Chlamydomonas reinhardtii CHLRE_12g524500v5 Rubisco LSMT substrate-binding domain-containing protein

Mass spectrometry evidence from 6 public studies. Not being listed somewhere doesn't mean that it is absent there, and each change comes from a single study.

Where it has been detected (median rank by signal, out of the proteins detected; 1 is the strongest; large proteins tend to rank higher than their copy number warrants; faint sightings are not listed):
cultured cells  #2100 of 6200 (4 studies, 1500 to 2900)

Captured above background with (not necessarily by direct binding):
anti-HA pull-downs of plastid ribosomes (uL5c-HA) from Chlamydomonas reinhardtii CC-1690 cells vs anti-HA pull-downs from Chlamydomonas reinhardtii CC-1690 cells without HA-tagged protein | uL5c-HA pull-down vs untagged control, both at 25 °C | quantified only in L5-HA 25C (n=3)
anti-HA pull-downs of plastid ribosomes (uL5c-HA) from Chlamydomonas reinhardtii CC-1690 cells vs anti-HA pull-downs from Chlamydomonas reinhardtii CC-1690 cells without HA-tagged protein | uL5c-HA pull-down vs untagged control, both after 15 min at 40 °C | quantified only in L5-HA 15 min heat (n=3)
anti-HA pull-downs of plastid ribosomes (uL5c-HA) from Chlamydomonas reinhardtii CC-1690 cells vs anti-HA pull-downs from Chlamydomonas reinhardtii CC-1690 cells without HA-tagged protein | uL5c-HA pull-down vs untagged control, both after 180 min at 40 °C | quantified only in L5-HA 180 min heat (n=3)

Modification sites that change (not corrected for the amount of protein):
T424 phosphorylation (CHLRE_12g524500v5): Chlamydomonas reinhardtii cells | PetD ΔN vs wild type | 4.6-fold lower (n=4)